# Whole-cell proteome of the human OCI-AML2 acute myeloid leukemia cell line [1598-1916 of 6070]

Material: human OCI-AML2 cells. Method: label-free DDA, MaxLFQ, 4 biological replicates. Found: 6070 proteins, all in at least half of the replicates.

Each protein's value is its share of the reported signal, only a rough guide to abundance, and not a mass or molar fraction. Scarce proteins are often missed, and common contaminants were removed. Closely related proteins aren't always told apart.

| rank | symbol | protein name | abundance (ppm) |
| --- | --- | --- | --- |
| 1598 | CTR9 | RNA polymerase-associated protein CTR9 homolog | 91 |
| 1599 | CAB39 | Calcium-binding protein 39 | 91 |
| 1600 | GIT2 | ARF GTPase-activating protein GIT2 | 91 |
| 1601 | MOB1A | MOB kinase activator 1A | 91 |
| 1602 | TRIP12 | E3 ubiquitin-protein ligase TRIP12 | 91 |
| 1603 | DHX16 | Pre-mRNA-splicing factor ATP-dependent RNA helicase DHX16 | 90 |
| 1604 | PPP1R7 | Protein phosphatase 1 regulatory subunit 7 | 90 |
| 1605 | LIMS1 | LIM and senescent cell antigen-like-containing domain protein 1 | 90 |
| 1606 | FLOT1 | Flotillin-1 | 90 |
| 1607 | ADRM1 | Proteasomal ubiquitin receptor ADRM1 | 90 |
| 1608 | CALU | Calumenin | 90 |
| 1609 | UBXN1 | UBX domain-containing protein 1 | 90 |
| 1610 | SCAF11 | Protein SCAF11 | 90 |
| 1611 | PRKAR1A | cAMP-dependent protein kinase type I-alpha regulatory subunit | 90 |
| 1612 | DHX38 | Pre-mRNA-splicing factor ATP-dependent RNA helicase PRP16 | 90 |
| 1613 | MAD2L1 | Mitotic spindle assembly checkpoint protein MAD2A | 90 |
| 1614 | PRAM1 | PML-RARA-regulated adapter molecule 1 | 90 |
| 1615 | PDXDC1 | Pyridoxal-dependent decarboxylase domain-containing protein 1 | 89 |
| 1616 | XAB2 | Pre-mRNA-splicing factor SYF1 | 89 |
| 1617 | NFKB1 | Nuclear factor NF-kappa-B p105 subunit | 89 |
| 1618 | SERPINB6 | Serpin B6 | 89 |
| 1619 | TMX3 | Protein disulfide-isomerase TMX3 | 89 |
| 1620 | DNTTIP2 | Deoxynucleotidyltransferase terminal-interacting protein 2 | 89 |
| 1621 | HYPK | Huntingtin-interacting protein K | 89 |
| 1622 | DRG1 | Developmentally-regulated GTP-binding protein 1 | 89 |
| 1623 | SPAG9 | C-Jun-amino-terminal kinase-interacting protein 4 | 89 |
| 1624 | NDUFB11 | NADH dehydrogenase [ubiquinone] 1 beta subcomplex subunit 11, mitochondrial | 89 |
| 1625 | BTAF1 | TATA-binding protein-associated factor 172 | 89 |
| 1626 | RBM17 | Splicing factor 45 | 89 |
| 1627 | PSMB3 | Proteasome subunit beta type-3 | 89 |
| 1628 | RFC1 | Replication factor C subunit 1 | 88 |
| 1629 | RAB3GAP1 | Rab3 GTPase-activating protein catalytic subunit | 88 |
| 1630 | UBE2O | (E3-independent) E2 ubiquitin-conjugating enzyme | 88 |
| 1631 | ITGA4 | Integrin alpha-4 | 88 |
| 1632 | ARHGAP30 | Rho GTPase-activating protein 30 | 88 |
| 1633 | GGCT | Gamma-glutamylcyclotransferase | 88 |
| 1634 | FAF2 | FAS-associated factor 2 | 87 |
| 1635 | EIF2B2 | Translation initiation factor eIF2B subunit beta | 87 |
| 1636 | AP3D1 | AP-3 complex subunit delta-1 | 87 |
| 1637 | SIN3A | Paired amphipathic helix protein Sin3a | 87 |
| 1638 | AKAP8 | A-kinase anchor protein 8 | 87 |
| 1639 | PHF3 | PHD finger protein 3 | 87 |
| 1640 | NOP16 | Nucleolar protein 16 | 87 |
| 1641 | USP9X | Ubiquitin carboxyl-terminal hydrolase 9X | 87 |
| 1642 | GAK | Cyclin-G-associated kinase | 87 |
| 1643 | KCNAB2 | Voltage-gated potassium channel subunit beta-2 | 87 |
| 1644 | RCN1 | Reticulocalbin-1 | 87 |
| 1645 | RPE | Ribulose-phosphate 3-epimerase | 87 |
| 1646 | ROCK1 | Rho-associated protein kinase 1 | 86 |
| 1647 | ILK | Scaffold protein ILK | 86 |
| 1648 | PELP1 | Proline-, glutamic acid- and leucine-rich protein 1 | 86 |
| 1649 | E9PSI1 | Transmembrane 9 superfamily member | 86 |
| 1650 | PAF1 | RNA polymerase II-associated factor 1 homolog | 86 |
| 1651 | RAB6A | Ras-related protein Rab-6A | 86 |
| 1652 | ARMC6 | Armadillo repeat-containing protein 6 | 86 |
| 1653 | SMS | Spermine synthase | 86 |
| 1654 | NUP88 | Nuclear pore complex protein Nup88 | 86 |
| 1655 | TSR1 | Pre-rRNA-processing protein TSR1 homolog | 86 |
| 1656 | ZEB2 | Zinc finger E-box-binding homeobox 2 | 85 |
| 1657 | SPTLC1 | Serine palmitoyltransferase 1 | 85 |
| 1658 | TPX2 | Targeting protein for Xklp2 | 85 |
| 1659 | NAGA | Alpha-N-acetylgalactosaminidase | 85 |
| 1660 | SEC24D | Protein transport protein Sec24D | 85 |
| 1661 | NDE1 | Nuclear distribution protein nudE homolog 1 | 85 |
| 1662 | NUFIP2 | FMR1-interacting protein NUFIP2 | 85 |
| 1663 | CPSF3 | Cleavage and polyadenylation specificity factor subunit 3 | 85 |
| 1664 | UBA3 | NEDD8-activating enzyme E1 catalytic subunit | 84 |
| 1665 | ZPR1 | Zinc finger protein ZPR1 | 84 |
| 1666 | CDK12 | Cyclin-dependent kinase 12 | 84 |
| 1667 | ARHGAP15 | Rho GTPase-activating protein 15 | 84 |
| 1668 | SF3B4 | Splicing factor 3B subunit 4 | 84 |
| 1669 | NDUFA9 | NADH dehydrogenase [ubiquinone] 1 alpha subcomplex subunit 9, mitochondrial | 84 |
| 1670 | RPAP3 | RNA polymerase II-associated protein 3 | 83 |
| 1671 | DNPEP | Aspartyl aminopeptidase | 83 |
| 1672 | PICALM | Phosphatidylinositol-binding clathrin assembly protein | 83 |
| 1673 | WDR18 | WD repeat-containing protein 18 | 83 |
| 1674 | GTF2F2 | General transcription factor IIF subunit 2 | 83 |
| 1675 | PWP2 | Periodic tryptophan protein 2 homolog | 83 |
| 1676 | SLC25A1 | Tricarboxylate transport protein, mitochondrial | 83 |
| 1677 | CT45A10 | Cancer/testis antigen family 45 member A10 | 83 |
| 1678 | BST1 | ADP-ribosyl cyclase/cyclic ADP-ribose hydrolase 2 | 83 |
| 1679 | TUBGCP2 | Gamma-tubulin complex component 2 | 82 |
| 1680 | SEC62 | Translocation protein SEC62 | 82 |
| 1681 | PDE12 | 2',5'-phosphodiesterase 12 | 82 |
| 1682 | CLEC11A | C-type lectin domain family 11 member A | 82 |
| 1683 | TGOLN2 | Trans-Golgi network integral membrane protein 2 | 82 |
| 1684 | MRPS9 | Small ribosomal subunit protein uS9m | 82 |
| 1685 | EBP | 3-beta-hydroxysteroid-Delta(8),Delta(7)-isomerase | 82 |
| 1686 | LSM4 | U6 snRNA-associated Sm-like protein LSm4 | 82 |
| 1687 | PRRC2A | Protein PRRC2A | 82 |
| 1688 | AQR | RNA helicase aquarius | 82 |
| 1689 | MSH2 | DNA mismatch repair protein Msh2 | 82 |
| 1690 | TUBGCP3 | Gamma-tubulin complex component 3 | 81 |
| 1691 | NDRG2 | Protein NDRG2 | 81 |
| 1692 | PRPF31 | U4/U6 small nuclear ribonucleoprotein Prp31 | 81 |
| 1693 | S100P | Protein S100-P | 81 |
| 1694 | DNAJC3 | DnaJ homolog subfamily C member 3 | 81 |
| 1695 | PPM1A | Protein phosphatase 1A | 81 |
| 1696 | DDX47 | Probable ATP-dependent RNA helicase DDX47 | 81 |
| 1697 | LRRC40 | Leucine-rich repeat-containing protein 40 | 81 |
| 1698 | SCAMP1 | Secretory carrier-associated membrane protein 1 | 80 |
| 1699 | TBC1D5 | TBC1 domain family member 5 | 80 |
| 1700 | TRRAP | Transformation/transcription domain-associated protein | 80 |
| 1701 | POLR1A | DNA-directed RNA polymerase I subunit RPA1 | 80 |
| 1702 | WDHD1 | WD repeat and HMG-box DNA-binding protein 1 | 80 |
| 1703 | DGKZ | Diacylglycerol kinase zeta | 80 |
| 1704 | SLC1A4 | Neutral amino acid transporter A | 80 |
| 1705 | DDX54 | ATP-dependent RNA helicase DDX54 | 80 |
| 1706 | SKIC8 | Superkiller complex protein 8 | 80 |
| 1707 | UCHL3 | Ubiquitin carboxyl-terminal hydrolase isozyme L3 | 80 |
| 1708 | SEPTIN11 | Septin-11 | 80 |
| 1709 | TMED9 | Transmembrane emp24 domain-containing protein 9 | 80 |
| 1710 | FAM162A | Protein FAM162A | 80 |
| 1711 | IMPDH1 | Inosine-5'-monophosphate dehydrogenase 1 | 80 |
| 1712 | GAR1 | H/ACA ribonucleoprotein complex subunit 1 | 80 |
| 1713 | ELF1 | ETS-related transcription factor Elf-1 | 79 |
| 1714 | CSTF2T | Cleavage stimulation factor subunit 2 tau variant | 79 |
| 1715 | HCCS | Holocytochrome c-type synthase | 79 |
| 1716 | NMD3 | 60S ribosomal export protein NMD3 | 79 |
| 1717 | TP53BP1 | TP53-binding protein 1 | 79 |
| 1718 | SLC25A11 | Mitochondrial 2-oxoglutarate/malate carrier protein | 79 |
| 1719 | PPAT | Amidophosphoribosyltransferase | 79 |
| 1720 | LY75 | Lymphocyte antigen 75 | 79 |
| 1721 | CD38 | ADP-ribosyl cyclase/cyclic ADP-ribose hydrolase 1 | 79 |
| 1722 | SLC16A3 | Monocarboxylate transporter 4 | 79 |
| 1723 | CZIB | CXXC motif containing zinc binding protein | 79 |
| 1724 | ADAM10 | Disintegrin and metalloproteinase domain-containing protein 10 | 79 |
| 1725 | TTI1 | TELO2-interacting protein 1 homolog | 79 |
| 1726 | BRI3BP | BRI3-binding protein | 79 |
| 1727 | AHCYL1 | S-adenosylhomocysteine hydrolase-like protein 1 | 79 |
| 1728 | NDUFV3 | NADH dehydrogenase [ubiquinone] flavoprotein 3, mitochondrial | 79 |
| 1729 | GOLGA3 | Golgin subfamily A member 3 | 79 |
| 1730 | PTPN1 | Tyrosine-protein phosphatase non-receptor type 1 | 79 |
| 1731 | PYCR2 | Pyrroline-5-carboxylate reductase 2 | 79 |
| 1732 | MRPS27 | Small ribosomal subunit protein mS27 | 78 |
| 1733 | GNS | N-acetylglucosamine-6-sulfatase | 78 |
| 1734 | CAST | Calpastatin | 78 |
| 1735 | GLB1 | Beta-galactosidase | 78 |
| 1736 | TRMT112 | Multifunctional methyltransferase subunit TRM112-like protein | 78 |
| 1737 | EIF4G3 | Eukaryotic translation initiation factor 4 gamma 3 | 78 |
| 1738 | NHP2 | H/ACA ribonucleoprotein complex subunit 2 | 78 |
| 1739 | VPS52 | Vacuolar protein sorting-associated protein 52 homolog | 78 |
| 1740 | ACAP2 | Arf-GAP with coiled-coil, ANK repeat and PH domain-containing protein 2 | 78 |
| 1741 | KIF2C | Kinesin-like protein KIF2C | 78 |
| 1742 | NPC2 | NPC intracellular cholesterol transporter 2 | 78 |
| 1743 | GRIPAP1 | GRIP1-associated protein 1 | 78 |
| 1744 | WNK1 | Serine/threonine-protein kinase WNK1 | 78 |
| 1745 | CIAO1 | Probable cytosolic iron-sulfur protein assembly protein CIAO1 | 78 |
| 1746 | PAPOLA | Poly(A) polymerase alpha | 78 |
| 1747 | P3H1 | Prolyl 3-hydroxylase 1 | 77 |
| 1748 | MTX1 | Metaxin-1 | 77 |
| 1749 | COQ8A | Atypical kinase COQ8A, mitochondrial | 77 |
| 1750 | DNAJC2 | DnaJ homolog subfamily C member 2 | 77 |
| 1751 | CLIP1 | CAP-Gly domain-containing linker protein 1 | 77 |
| 1752 | WAPL | Wings apart-like protein homolog | 77 |
| 1753 | OSBP | Oxysterol-binding protein 1 | 77 |
| 1754 | ACY1 | Aminoacylase-1 | 77 |
| 1755 | AZU1 | Azurocidin | 77 |
| 1756 | RNASEH2C | Ribonuclease H2 subunit C | 77 |
| 1757 | TM9SF2 | Transmembrane 9 superfamily member 2 | 76 |
| 1758 | GNL2 | Nucleolar GTP-binding protein 2 | 76 |
| 1759 | CTNNBL1 | Beta-catenin-like protein 1 | 76 |
| 1760 | TMED2 | Transmembrane emp24 domain-containing protein 2 | 76 |
| 1761 | MRC2 | C-type mannose receptor 2 | 76 |
| 1762 | DAP3 | Small ribosomal subunit protein mS29 | 76 |
| 1763 | NOB1 | RNA-binding protein NOB1 | 76 |
| 1764 | NIPBL | Nipped-B-like protein | 76 |
| 1765 | TASOR | Protein TASOR | 76 |
| 1766 | NDUFA4 | Cytochrome c oxidase subunit NDUFA4 | 76 |
| 1767 | SPCS2 | Signal peptidase complex subunit 2 | 76 |
| 1768 | ANXA7 | Annexin A7 | 76 |
| 1769 | NUP43 | Nucleoporin Nup43 | 76 |
| 1770 | CSNK2B | Casein kinase II subunit beta | 75 |
| 1771 | BCL2L13 | Bcl-2-like protein 13 | 75 |
| 1772 | ERLIN1 | Erlin-1 | 75 |
| 1773 | LSM14A | Protein LSM14 homolog A | 75 |
| 1774 | CHCHD2/CHCHD2P9 | Coiled-coil-helix-coiled-coil-helix domain-containing protein 2 | 75 |
| 1775 | CRKL | Crk-like protein | 75 |
| 1776 | NEMF | Ribosome quality control complex subunit NEMF | 75 |
| 1777 | FDFT1 | Squalene synthase | 75 |
| 1778 | PLCB2 | 1-phosphatidylinositol 4,5-bisphosphate phosphodiesterase beta-2 | 75 |
| 1779 | PPP3R1 | Calcineurin subunit B type 1 | 75 |
| 1780 | MAP2K2 | Dual specificity mitogen-activated protein kinase kinase 2 | 75 |
| 1781 | BCAS2 | Pre-mRNA-splicing factor SPF27 | 75 |
| 1782 | CCNT1 | Cyclin-T1 | 75 |
| 1783 | ROCK2 | Rho-associated protein kinase 2 | 75 |
| 1784 | FAM114A2 | Protein FAM114A2 | 74 |
| 1785 | ZC3H4 | Zinc finger CCCH domain-containing protein 4 | 74 |
| 1786 | CDK5RAP3 | CDK5 regulatory subunit-associated protein 3 | 74 |
| 1787 | AARS2 | Alanine--tRNA ligase, mitochondrial | 74 |
| 1788 | SEC61B | Protein transport protein Sec61 subunit beta | 74 |
| 1789 | MAGOHB/MAGOH | Protein mago nashi homolog 2 | 74 |
| 1790 | RNPS1 | RNA-binding protein with serine-rich domain 1 | 74 |
| 1791 | PREB | Guanine nucleotide-exchange factor SEC12 | 74 |
| 1792 | COA6 | Cytochrome c oxidase assembly factor 6 homolog | 74 |
| 1793 | EXOSC4 | Exosome complex component RRP41 | 74 |
| 1794 | PYM1 | Partner of Y14 and mago | 74 |
| 1795 | CNN2 | Calponin-2 | 74 |
| 1796 | EIF2B1 | Translation initiation factor eIF2B subunit alpha | 74 |
| 1797 | ASMTL | Probable bifunctional dTTP/UTP pyrophosphatase/methyltransferase protein | 74 |
| 1798 | WASHC2A | WASH complex subunit 2A | 74 |
| 1799 | KRI1 | Protein KRI1 homolog | 74 |
| 1800 | THOC1 | THO complex subunit 1 | 73 |
| 1801 | CD2AP | CD2-associated protein | 73 |
| 1802 | OSBPL8 | Oxysterol-binding protein-related protein 8 | 73 |
| 1803 | PIK3CG | Phosphatidylinositol 4,5-bisphosphate 3-kinase catalytic subunit gamma isoform | 73 |
| 1804 | NT5C2 | Cytosolic purine 5'-nucleotidase | 73 |
| 1805 | BDH1 | D-beta-hydroxybutyrate dehydrogenase, mitochondrial | 73 |
| 1806 | NOC4L | Nucleolar complex protein 4 homolog | 73 |
| 1807 | PARVG | Gamma-parvin | 73 |
| 1808 | DFFA | DNA fragmentation factor subunit alpha | 73 |
| 1809 | GPS1 | COP9 signalosome complex subunit 1 | 73 |
| 1810 | RAE1 | mRNA export factor RAE1 | 73 |
| 1811 | MRPL46 | Large ribosomal subunit protein mL46 | 73 |
| 1812 | POLR1C | DNA-directed RNA polymerases I and III subunit RPAC1 | 73 |
| 1813 | MIA2 | Melanoma inhibitory activity protein 2 | 73 |
| 1814 | POLR2H | DNA-directed RNA polymerases I, II, and III subunit RPABC3 | 73 |
| 1815 | GOT1 | Aspartate aminotransferase, cytoplasmic | 73 |
| 1816 | NPTN | Neuroplastin | 73 |
| 1817 | QKI | KH domain-containing RNA-binding protein QKI | 73 |
| 1818 | DDX20 | Probable ATP-dependent RNA helicase DDX20 | 73 |
| 1819 | MRPS22 | Small ribosomal subunit protein mS22 | 73 |
| 1820 | KIF15 | Kinesin-like protein KIF15 | 73 |
| 1821 | RBBP6 | E3 ubiquitin-protein ligase RBBP6 | 72 |
| 1822 | RAB27A | Ras-related protein Rab-27A | 72 |
| 1823 | WAS | Actin nucleation-promoting factor WAS | 72 |
| 1824 | GIT1 | ARF GTPase-activating protein GIT1 | 72 |
| 1825 | LRRC47 | Leucine-rich repeat-containing protein 47 | 72 |
| 1826 | PSMD9 | 26S proteasome non-ATPase regulatory subunit 9 | 72 |
| 1827 | NDUFS7 | NADH dehydrogenase [ubiquinone] iron-sulfur protein 7, mitochondrial | 72 |
| 1828 | PTPA | Serine/threonine-protein phosphatase 2A activator | 72 |
| 1829 | ATAD1 | Outer mitochondrial transmembrane helix translocase | 72 |
| 1830 | EPS15L1 | Epidermal growth factor receptor substrate 15-like 1 | 72 |
| 1831 | RPRD1B | Regulation of nuclear pre-mRNA domain-containing protein 1B | 72 |
| 1832 | CSNK2A2 | Casein kinase II subunit alpha' | 72 |
| 1833 | PPP1R8 | Nuclear inhibitor of protein phosphatase 1 | 72 |
| 1834 | PDHX | Pyruvate dehydrogenase protein X component, mitochondrial | 72 |
| 1835 | TMEM214 | Transmembrane protein 214 | 72 |
| 1836 | IRF8 | Interferon regulatory factor 8 | 72 |
| 1837 | DHX36 | ATP-dependent DNA/RNA helicase DHX36 | 72 |
| 1838 | INTS3 | Integrator complex subunit 3 | 72 |
| 1839 | MICOS13 | MICOS complex subunit MIC13 | 72 |
| 1840 | PBRM1 | Protein polybromo-1 | 72 |
| 1841 | EIF2B3 | Translation initiation factor eIF2B subunit gamma | 72 |
| 1842 | TM9SF3 | Transmembrane 9 superfamily member 3 | 72 |
| 1843 | ASNS | Asparagine synthetase [glutamine-hydrolyzing] | 72 |
| 1844 | RNASE2 | Non-secretory ribonuclease | 71 |
| 1845 | RASAL3 | RAS protein activator like-3 | 71 |
| 1846 | CEBPZ | CCAAT/enhancer-binding protein zeta | 71 |
| 1847 | PPP1R9B | Neurabin-2 | 71 |
| 1848 | PRPS2 | Ribose-phosphate pyrophosphokinase 2 | 71 |
| 1849 | NT5DC1 | 5'-nucleotidase domain-containing protein 1 | 71 |
| 1850 | IRF2BP1 | Interferon regulatory factor 2-binding protein 1 | 71 |
| 1851 | TONSL | Tonsoku-like protein | 71 |
| 1852 | DNAJA3 | DnaJ homolog subfamily A member 3, mitochondrial | 71 |
| 1853 | SDF2L1 | Stromal cell-derived factor 2-like protein 1 | 71 |
| 1854 | RABGGTA | Geranylgeranyl transferase type-2 subunit alpha | 71 |
| 1855 | HSD17B12 | Very-long-chain 3-oxoacyl-CoA reductase | 71 |
| 1856 | EXOSC6 | Exosome complex component MTR3 | 71 |
| 1857 | CCDC12 | Coiled-coil domain-containing protein 12 | 71 |
| 1858 | FKBP2 | Peptidyl-prolyl cis-trans isomerase FKBP2 | 71 |
| 1859 | NUP188 | Nucleoporin NUP188 | 71 |
| 1860 | CEP350 | Centrosome-associated protein 350 | 71 |
| 1861 | DDX56 | Probable ATP-dependent RNA helicase DDX56 | 70 |
| 1862 | SCAF8 | SR-related and CTD-associated factor 8 | 70 |
| 1863 | GCLM | Glutamate--cysteine ligase regulatory subunit | 70 |
| 1864 | MTARC1 | Mitochondrial amidoxime-reducing component 1 | 70 |
| 1865 | ATP5IF1 | ATPase inhibitor, mitochondrial | 70 |
| 1866 | KIF2A | Kinesin-like protein KIF2A | 70 |
| 1867 | HSDL2 | Hydroxysteroid dehydrogenase-like protein 2 | 70 |
| 1868 | GOLGA8R | Golgin subfamily A member 8R | 70 |
| 1869 | ACSL3 | Fatty acid CoA ligase Acsl3 | 70 |
| 1870 | LSM8 | U6 snRNA-associated Sm-like protein LSm8 | 70 |
| 1871 | STUB1 | E3 ubiquitin-protein ligase CHIP | 70 |
| 1872 | AMPD2 | AMP deaminase 2 | 70 |
| 1873 | TARBP1 | tRNA (guanosine(18)-2'-O)-methyltransferase TARBP1 | 70 |
| 1874 | DPF2 | Zinc finger protein ubi-d4 | 70 |
| 1875 | AFG2A | ATPase family gene 2 protein homolog A | 69 |
| 1876 | ANKHD1 | Ankyrin repeat and KH domain-containing protein 1 | 69 |
| 1877 | PGP | Glycerol-3-phosphate phosphatase | 69 |
| 1878 | GIGYF2 | GRB10-interacting GYF protein 2 | 69 |
| 1879 | NDUFAF4 | NADH dehydrogenase [ubiquinone] 1 alpha subcomplex assembly factor 4 | 69 |
| 1880 | VPS26A | Vacuolar protein sorting-associated protein 26A | 69 |
| 1881 | ARF4 | ADP-ribosylation factor 4 | 69 |
| 1882 | PIN1 | Peptidyl-prolyl cis-trans isomerase NIMA-interacting 1 | 69 |
| 1883 | GORASP2 | Golgi reassembly-stacking protein 2 | 69 |
| 1884 | APBB1IP | Amyloid beta A4 precursor protein-binding family B member 1-interacting protein | 69 |
| 1885 | CPD | Carboxypeptidase D | 69 |
| 1886 | SEPHS1 | Selenide, water dikinase 1 | 69 |
| 1887 | UBAP2 | Ubiquitin-associated protein 2 | 69 |
| 1888 | ITGB1 | Integrin beta-1 | 69 |
| 1889 | EPS15 | Epidermal growth factor receptor substrate 15 | 69 |
| 1890 | NXF1 | Nuclear RNA export factor 1 | 69 |
| 1891 | SNX6 | Sorting nexin-6 | 69 |
| 1892 | PDCD6 | Programmed cell death protein 6 | 68 |
| 1893 | ADI1 | Acireductone dioxygenase | 68 |
| 1894 | BMS1 | Ribosome biogenesis protein BMS1 homolog | 68 |
| 1895 | UCK2 | Uridine-cytidine kinase 2 | 68 |
| 1896 | MRPL37 | Large ribosomal subunit protein mL37 | 68 |
| 1897 | POR | NADPH--cytochrome P450 reductase | 68 |
| 1898 | RBM26 | RNA-binding protein 26 | 68 |
| 1899 | APPL1 | DCC-interacting protein 13-alpha | 68 |
| 1900 | PRIM2 | DNA primase large subunit | 68 |
| 1901 | HMGCS1 | Hydroxymethylglutaryl-CoA synthase, cytoplasmic | 68 |
| 1902 | PKN1 | Serine/threonine-protein kinase N1 | 68 |
| 1903 | THOC3 | THO complex subunit 3 | 68 |
| 1904 | CHD1L | Chromodomain-helicase-DNA-binding protein 1-like | 68 |
| 1905 | SNAP23 | Synaptosomal-associated protein 23 | 68 |
| 1906 | CYP51A1 | Lanosterol 14-alpha demethylase | 68 |
| 1907 | PRKAR2A | cAMP-dependent protein kinase type II-alpha regulatory subunit | 68 |
| 1908 | CTSB | Cathepsin B | 68 |
| 1909 | TBC1D15 | TBC1 domain family member 15 | 67 |
| 1910 | GTF3C1 | General transcription factor 3C polypeptide 1 | 67 |
| 1911 | REPS1 | RalBP1-associated Eps domain-containing protein 1 | 67 |
| 1912 | RAB11FIP1 | Rab11 family-interacting protein 1 | 67 |
| 1913 | ACTR1A | Alpha-centractin | 67 |
| 1914 | ACSL1 | Long-chain-fatty-acid--CoA ligase 1 | 67 |
| 1915 | ARHGAP25 | Rho GTPase-activating protein 25 | 67 |
| 1916 | XRCC1 | DNA repair protein XRCC1 | 67 |